Secreted proteins in serum-free medium of mouse RAW 264.7 macrophages: 24 h lipopolysaccharide versus unstimulated

RAW 264.7 mouse macrophages were kept in serum-free medium and either stimulated with bacterial lipopolysaccharide (LPS) for 24 h or left unstimulated. The conditioned medium was then collected, freeze-dried and analysed by label-free mass spectrometry. LPS triggers Toll-like receptor 4 signalling, which drives the release of cytokines, chemokines and other mediators.

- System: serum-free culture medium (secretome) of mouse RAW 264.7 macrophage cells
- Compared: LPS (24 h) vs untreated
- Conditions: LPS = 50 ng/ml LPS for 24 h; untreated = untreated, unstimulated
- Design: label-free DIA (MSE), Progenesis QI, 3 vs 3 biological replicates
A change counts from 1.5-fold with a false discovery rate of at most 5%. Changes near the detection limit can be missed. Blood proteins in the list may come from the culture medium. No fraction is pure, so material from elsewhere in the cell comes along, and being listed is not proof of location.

Of 648 proteins compared, 20 were higher and 2 lower in “LPS” than in “untreated”.

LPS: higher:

| gene | accession | fold change |
| --- | --- | --- |
| Il1rn | P25085 | 2300-fold |
| Tnf | P06804 | 1200-fold |
| Csf3 | P09920 | 450-fold |
| Lcn2 | P11672 | 120-fold |
| Serpine1 | P22777 | 45-fold |
| Cxcl2 | P10889 | 38-fold |
| Ccl3 | P10855 | 33-fold |
| Pnp | P23492 | 28-fold |
| Asph | Q8BSY0 | 27-fold |
| Fermt3/Zfy1/Zfy2/… | Q8K1B8 | 26-fold |
| Srgn | P13609 | 23-fold |
| Plekhh2 | Q8C115 | 17-fold |
| Anxa2 | P07356 | 13-fold |
| Cyp51a1 | Q8K0C4 | 12-fold |
| Hint1 | P70349 | 9.8-fold |
| Tagln2 | Q9WVA4 | 8.3-fold |
| Cyfip2/Prdm10/Cdadc1 | Q5SQX6 | 6.8-fold |
| Eif3b | Q8JZQ9 | 4.8-fold |
| Ccl9 | P51670 | 4.2-fold |
| Ddx17 | Q501J6 | 4.1-fold |

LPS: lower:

| gene | accession | fold change |
| --- | --- | --- |
| Dhx15 | O35286 | 21-fold |
| Cct3 | P80318 | 5.2-fold |

The largest increases are typical LPS-induced secreted products: TNF, IL-1 receptor antagonist, G-CSF, lipocalin-2, the chemokines CXCL2 and CCL3, and plasminogen activator inhibitor 1. Several intracellular proteins, such as exportin-1 and translation elongation factors, also rise in the medium, probably by release from activated or dying cells rather than by secretion. Many of these proteins are barely detected in medium from unstimulated cells, so the very large fold changes are imprecise.